Late versus early anion-exchange fractions of human thoracic aortic aneurysm extracts

Guanidine extracts of aneurysmal human thoracic aorta were separated on diethylaminoethyl (DEAE) anion-exchange resin using a salt gradient. Proteins eluting late, at higher salt, bind more tightly and are expected to include proteoglycans bearing sulfated glycosaminoglycans. Here they are compared with proteins from the earlier, moderate-salt peak, after deglycosylation and label-free mass spectrometry.

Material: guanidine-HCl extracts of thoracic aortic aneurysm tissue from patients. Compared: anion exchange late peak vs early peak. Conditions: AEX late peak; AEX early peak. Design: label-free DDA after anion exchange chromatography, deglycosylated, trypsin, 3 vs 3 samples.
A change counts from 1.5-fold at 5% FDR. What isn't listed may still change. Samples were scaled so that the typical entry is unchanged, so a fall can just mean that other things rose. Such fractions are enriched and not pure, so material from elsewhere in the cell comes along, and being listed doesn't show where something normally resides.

Of 1102 proteins compared, 99 were higher and 202 lower in “AEX late peak” than in “AEX early peak”.

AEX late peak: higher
gene name	fold	same direction in	q
DCN	120-fold	3/3	0.0001
BGN	40-fold	3/3	2e-05
APLP2	30-fold	2/2	0.004
FNDC1	11-fold	3/3	0.0002
GLUD1/GLUD2	11-fold	3/3	0.004
SRPX2	11-fold	3/3	0.004
GPC1	8.9-fold	3/3	0.002
AGRN	8.5-fold	2/2	0.02
KTN1	8.1-fold	3/3	0.003
AKR1C3/AKR1C4	7.8-fold	3/3	0.03
PSMD12	7.6-fold	3/3	0.009
FMOD	7.3-fold	3/3	0.001
EDIL3	6.1-fold	3/3	0.01
HABP2	5.9-fold	3/3	0.001
WARS1	5.3-fold	2/2	0.04
IMMT	4.8-fold	3/3	0.02
GPC6	4.7-fold	3/3	0.006
MYO1C	4.4-fold	3/3	0.01
BAG3	4.2-fold	3/3	0.05
IGHV3-9/IGHV3-43D	4.1-fold	3/3	0.02
GPC4	4.1-fold	2/2	0.04
COL5A1	3.9-fold	3/3	0.02
TMED10	3.5-fold	3/3	0.03
DPT	3.5-fold	3/3	0.003
MAMDC2	3.5-fold	3/3	0.004
PFKM	3.3-fold	3/3	0.03
IGHM	3.2-fold	3/3	0.003
ANXA7	3.2-fold	3/3	0.01
SRPX	3.2-fold	3/3	0.01
ROCK2	3.1-fold	3/3	0.04
HADHB	3.1-fold	3/3	0.03
FGB	3.1-fold	3/3	0.002
APOB	3-fold	3/3	0.01
HNRNPU	3-fold	3/3	0.02
DDX1	3-fold	3/3	0.03
CKAP4	3-fold	3/3	0.03
ACTR1B	3-fold	3/3	0.03
CSPG4	2.9-fold	3/3	0.004
AP2A1	2.9-fold	3/3	0.01
FGA	2.8-fold	3/3	0.02
UGP2	2.8-fold	3/3	0.02
PHB1	2.7-fold	3/3	0.04
SNX18	2.7-fold	3/3	0.04
COMP	2.7-fold	3/3	0.01
PCYOX1	2.7-fold	3/3	0.03
G6PD	2.6-fold	3/3	0.02
CCT3	2.6-fold	3/3	0.04
HADHA	2.6-fold	3/3	0.02
RAP1B/RAP1BL	2.5-fold	3/3	0.02
SLC25A4/SLC25A6	2.5-fold	3/3	0.02
FGG	2.5-fold	3/3	0.002
RPL7A	2.5-fold	3/3	0.03
ABHD14B	2.5-fold	3/3	0.04
COL12A1	2.5-fold	3/3	0.008
HK1	2.4-fold	3/3	0.04
LRP1	2.3-fold	3/3	0.009
SEPTIN11	2.3-fold	3/3	0.02
CCT7	2.3-fold	3/3	0.03
C5	2.3-fold	3/3	0.02
CAV1	2.2-fold	3/3	0.04
RTN4	2.2-fold	3/3	0.01
COL15A1	2.2-fold	3/3	0.03
CLTC	2.2-fold	3/3	0.006
GPI	2.2-fold	3/3	0.02
CAP2	2.2-fold	3/3	0.04
ALDH2	2-fold	3/3	0.03
C4BPA	2-fold	3/3	0.008
RPS3	2-fold	3/3	0.04
ATP5F1A	2-fold	3/3	0.009
WDR1	2-fold	3/3	0.005
IGLL5/IGLC1	2-fold	3/3	0.05
CCT2	1.9-fold	3/3	0.04
IGHG3	1.9-fold	3/3	0.007
EIF4A2	1.9-fold	3/3	0.04
COL6A2	1.9-fold	3/3	0.01
NIBAN1	1.9-fold	3/3	0.03
PGM1	1.8-fold	3/3	0.02
ABI3BP	1.8-fold	3/3	0.02
MEGF6	1.8-fold	3/3	0.04
ACTC1/ACTA1	1.8-fold	3/3	0.04
PYGB	1.7-fold	3/3	0.02
LAMA5	1.7-fold	3/3	0.04
ALDH1A1	1.7-fold	3/3	0.04
COL6A1	1.7-fold	3/3	0.01
COL14A1	1.7-fold	3/3	0.04
MYH9	1.7-fold	3/3	0.03
EMILIN1	1.7-fold	3/3	0.02
IGHG1	1.6-fold	3/3	0.01
GAPDH	1.6-fold	3/3	0.009
ACTR2	1.6-fold	3/3	0.05
CAP1	1.6-fold	3/3	0.01
IGHG4	1.6-fold	3/3	0.02
ILK	1.6-fold	3/3	0.02
AEBP1	1.6-fold	3/3	0.03
PKM	1.6-fold	3/3	0.01
IGHV3-74	1.5-fold	3/3	0.05
ACTA2	1.5-fold	3/3	0.02
LDHA	1.5-fold	3/3	0.02
CA1	1.5-fold	3/3	0.02

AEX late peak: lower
gene name	fold	same direction in	q
NUCKS1	110-fold	2/2	0.008
ITGBL1	84-fold	3/3	0.002
HDGF	81-fold	3/3	0.0005
CALM3/CALM2/CALM1	60-fold	3/3	0.003
DKK3	45-fold	2/2	0.01
CBX1	40-fold	3/3	0.0005
RCN3	35-fold	2/2	0.005
ENOPH1	32-fold	2/2	0.001
EIF5A/EIF5AL1/EIF5A2	28-fold	3/3	0.0003
SPP2	27-fold	2/2	0.004
SET/SETSIP	24-fold	3/3	0.003
PALM2AKAP2	21-fold	2/2	0.004
ACIN1	21-fold	2/2	0.006
C1QBP	20-fold	3/3	0.002
F10	20-fold	2/2	0.009
HMGB1	19-fold	3/3	0.0001
CALU	19-fold	2/2	0.003
F9	19-fold	3/3	0.0001
PDIA4	17-fold	3/3	0.0003
F2	17-fold	3/3	0.0004
TPM1	16-fold	3/3	0.0002
PDCL3	16-fold	2/2	0.01
PDIA6	15-fold	3/3	9e-05
TPM3	15-fold	3/3	0.0001
AKAP12	15-fold	3/3	0.0004
TJP1	15-fold	3/3	0.007
SKP1	15-fold	3/3	0.004
P4HB	15-fold	3/3	0.0004
C1S	15-fold	3/3	0.0002
NACA	14-fold	3/3	0.0004
CDH13	14-fold	3/3	0.002
SORT1	13-fold	3/3	0.001
TPT1	12-fold	2/2	0.01
LRRFIP1	12-fold	3/3	0.005
TPM4	12-fold	3/3	0.0003
SUSD5	12-fold	3/3	0.0005
TTR	11-fold	3/3	0.006
G3BP2	11-fold	2/2	0.01
NCL	11-fold	3/3	0.0005
KNG1	11-fold	3/3	0.0003
PSMD4	11-fold	3/3	0.002
RCN1	10-fold	2/2	0.002
CALR	10-fold	3/3	0.0001
TMOD1	10-fold	3/3	0.001
MYL6	10-fold	3/3	0.0004
SPARC	10-fold	3/3	0.002
TOM1	9.9-fold	2/2	0.02
NEXN	9.6-fold	3/3	0.0002
CAPRIN1	9.1-fold	2/2	0.006
YAP1	8.9-fold	3/3	0.004
HMGB2	8.9-fold	3/3	0.004
PPP1R12A	8.7-fold	3/3	0.03
ST13/ST13P5/ST13P4	8.6-fold	3/3	0.0002
PDCD4	8.3-fold	2/2	0.02
TXNDC5	8.3-fold	3/3	0.0002
FKBP9	8.2-fold	3/3	0.002
ERP44	8.1-fold	3/3	0.002
CDC37	8.1-fold	3/3	0.007
LTBP3	8.1-fold	2/2	0.02
TPM2	7.5-fold	3/3	0.003
TJP2	7.2-fold	2/2	0.01
HNRNPF	7.1-fold	3/3	0.005
RILPL1	7.1-fold	3/3	0.01
PRUNE2	7-fold	2/2	0.02
STAM2	6.9-fold	3/3	0.004
VWF	6.9-fold	3/3	0.005
GLRX3	6.9-fold	2/2	0.02
PAWR	6.5-fold	2/2	0.02
MYL3/MYL1	6.4-fold	3/3	0.003
ANP32B	6.3-fold	3/3	0.002
PRKCSH	6-fold	3/3	0.0006
MASP1	5.9-fold	2/2	0.02
HDLBP	5.7-fold	3/3	0.006
SDF4	5.7-fold	3/3	0.02
HEBP2	5.6-fold	3/3	0.01
CSTB	5.5-fold	2/2	0.03
A1BG	5.4-fold	3/3	0.04
SYNM	5-fold	3/3	0.004
CKB	4.9-fold	3/3	0.002
EEF1B2	4.8-fold	3/3	0.002
LTBP4	4.6-fold	3/3	0.0002
FTH1	4.6-fold	3/3	0.002
PPM1B	4.6-fold	3/3	0.03
SERPING1	4.4-fold	3/3	0.005
CALD1	4.3-fold	3/3	0.002
SPON1	4.3-fold	3/3	0.009
EIF3J	4.3-fold	3/3	0.01
HNRNPC/HNRNPCL1/HNRNPCL3/…	4.2-fold	3/3	0.006
YWHAB	4.2-fold	3/3	0.0008
DBNL	4.2-fold	3/3	0.007
LCP1	4.1-fold	3/3	0.004
ETF1	4.1-fold	3/3	0.02
EPB41L2	4-fold	3/3	0.004
TXNL1	4-fold	3/3	0.005
ENPP1	4-fold	3/3	0.02
ITIH3	4-fold	2/2	0.05
FTL	4-fold	3/3	0.003
OSTF1	4-fold	3/3	0.02
YWHAZ	3.9-fold	3/3	0.0005
HSPA5	3.9-fold	3/3	0.002
IMPACT	3.9-fold	3/3	0.02
MYL12A	3.8-fold	3/3	0.001
MGP	3.7-fold	3/3	0.01
CNN3	3.7-fold	3/3	0.0004
SRSF7	3.7-fold	3/3	0.006
FBN1	3.6-fold	3/3	0.002
MYL12B	3.6-fold	3/3	0.02
NAP1L1	3.5-fold	3/3	0.01
RNH1	3.4-fold	3/3	0.002
SSR1	3.4-fold	3/3	0.02
ANP32A	3.3-fold	3/3	0.03
GSPT1	3.3-fold	3/3	0.02
YWHAE	3.2-fold	3/3	0.003
ANP32E	3.1-fold	2/2	0.03
C6	3.1-fold	3/3	0.02
TOLLIP	3.1-fold	3/3	0.03
PPFIBP1	3.1-fold	3/3	0.04
PROS1	3.1-fold	3/3	0.003
TFG	3-fold	3/3	0.02
TTC1	2.9-fold	3/3	0.05
LASP1	2.8-fold	3/3	0.006
NPM1	2.8-fold	3/3	0.01
HOOK3	2.8-fold	3/3	0.04
HNRNPK	2.8-fold	3/3	0.003
FBLN1	2.8-fold	3/3	0.0007
HRG	2.8-fold	3/3	0.009
IGFBP7	2.7-fold	3/3	0.01
GAS6	2.7-fold	3/3	0.01
MYL9	2.7-fold	3/3	0.002
FBLN5	2.7-fold	3/3	0.0005
YWHAQ	2.7-fold	3/3	0.002
EIF1AX/EIF1AY	2.7-fold	3/3	0.03
FKBP10	2.6-fold	3/3	0.03
SMS	2.6-fold	3/3	0.02
MAP1B	2.6-fold	3/3	0.002
LTBP1	2.5-fold	3/3	0.002
PRDX4	2.4-fold	3/3	0.05
PGRMC1	2.4-fold	3/3	0.02
ALB	2.4-fold	3/3	0.001
MAPRE1	2.4-fold	3/3	0.04
GNAS	2.4-fold	3/3	0.04
APP	2.4-fold	3/3	0.02
EIF4G1	2.4-fold	3/3	0.05
CTNNA1	2.4-fold	3/3	0.03
PTGES3	2.3-fold	3/3	0.01
FHL3	2.3-fold	3/3	0.01
LMNB2	2.3-fold	3/3	0.009
SCRN1	2.3-fold	3/3	0.04
DDX39B/DDX39A	2.2-fold	3/3	0.02
EEF1D	2.2-fold	3/3	0.01
VCP	2.2-fold	3/3	0.003
AHSG	2.1-fold	3/3	0.05
TXN	2.1-fold	3/3	0.02
SYNPO2	2.1-fold	3/3	0.03
CAVIN2	2.1-fold	3/3	0.05
DBN1	2.1-fold	3/3	0.02
KRT19	2-fold	3/3	0.04
ITIH1	2-fold	3/3	0.01
SPTA1	1.9-fold	3/3	0.03
AMBP	1.9-fold	3/3	0.009
PARVA	1.9-fold	3/3	0.01
HTRA1	1.9-fold	3/3	0.005
PSMD2	1.9-fold	3/3	0.02
ITGAV	1.9-fold	3/3	0.02
ITIH2	1.9-fold	3/3	0.01
SPARCL1	1.8-fold	3/3	0.02
ACAN	1.8-fold	3/3	0.01
SERPINA3	1.8-fold	3/3	0.01
FN1	1.8-fold	3/3	0.03
HSP90B1	1.8-fold	3/3	0.02
MYLK	1.8-fold	3/3	0.007
SOD3	1.7-fold	3/3	0.01
EFEMP1	1.7-fold	3/3	0.01
USP5	1.7-fold	3/3	0.04
DEFA1/DEFA3	1.7-fold	3/3	0.04
UBC/UBB/RPS27A/…	1.6-fold	3/3	0.01
SPTAN1	1.6-fold	3/3	0.02
CLIC1	1.5-fold	3/3	0.03
VTN	1.5-fold	3/3	0.01
PLS3	1.5-fold	3/3	0.03
ITGA8	1.5-fold	3/3	0.05

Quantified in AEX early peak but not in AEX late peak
gene name	replicates detected
SRSF2	3/3
SRSF1	3/3
SNCA	3/3
MAGOH/MAGOHB	3/3
UBE2H	3/3
UCHL3	3/3
MTMR7	3/3
LZIC	3/3
LRRFIP2	3/3
RAD23A	3/3
FST	3/3
ARPIN	3/3
CRELD2	3/3
CHMP3	3/3
HCLS1	3/3
CCDC102A	3/3
HMGN5	3/3
SYNE2	3/3
CTSL/CTSV	3/3
DIABLO	3/3
OPTN	3/3

Decorin and biglycan show the largest gains in the late fraction, together with APLP2, glypicans 1, 4 and 6, agrin and fibromodulin, all of which carry glycosaminoglycan chains. Acidic nuclear proteins such as NUCKS1, HMGB1 and SET, ER proteins such as PDIA4, PDIA6 and calumenin, and coagulation factors IX and X are instead concentrated in the early peak.